Atg11-dependent partners of Atg1-3GFP in phosphate-starved Saccharomyces cerevisiae

Anti-GFP pull-downs of triple-GFP-tagged Atg1 from atg11-deleted yeast are compared with the same pull-downs from cells with ATG11, both after 8 hours of phosphate starvation. Atg11 is the scaffold of the Atg1 kinase complex that recruits selective autophagy receptors. Proteins lower in the deletion may depend on Atg11 for their association with Atg1.

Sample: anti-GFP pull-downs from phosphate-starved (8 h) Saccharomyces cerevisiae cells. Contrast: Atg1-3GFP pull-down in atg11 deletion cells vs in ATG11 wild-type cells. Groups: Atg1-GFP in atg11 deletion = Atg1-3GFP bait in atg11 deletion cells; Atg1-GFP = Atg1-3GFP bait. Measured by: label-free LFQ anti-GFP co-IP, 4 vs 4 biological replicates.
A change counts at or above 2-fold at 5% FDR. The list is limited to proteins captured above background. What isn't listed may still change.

Of 932 proteins tested, 2 were higher and 7 lower in “Atg1-GFP in atg11 deletion” than in “Atg1-GFP”.

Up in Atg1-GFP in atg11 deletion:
Autophagy-related protein 8 (ATG8) [P38182]: 4.9×; Serine/threonine-protein kinase ATG1 (ATG1) [P53104]: 2.7×.

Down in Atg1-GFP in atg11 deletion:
Squalene synthase ERG9 (ERG9) [P29704]: 4.7×; ADP,ATP carrier protein 2 (PET9) [P18239]: 4.1×; ATP synthase subunit 5, mitochondrial (ATP5) [P09457]: 3.5×; Phosphate system positive regulatory protein PHO81 (PHO81) [P17442]: 3.3×; Vacuolar zinc transporter ZRC1 (ZRC1) [P20107]: 3×; NADH-cytochrome b5 reductase 1 (CBR1) [P38626]: 2.3×; Sterol 24-C-methyltransferase ERG6 (ERG6) [P25087]: 2.1×.

Pho81 is about 3-fold lower without Atg11, as are several mitochondrial, ER and vacuolar membrane proteins such as PET9, ATP5, ERG9 and ZRC1. The Atg1 bait itself was recovered about 2.7-fold more in the deletion, so these losses are not caused by less bait. Atg11 itself could not be compared because it is not detected in the deletion.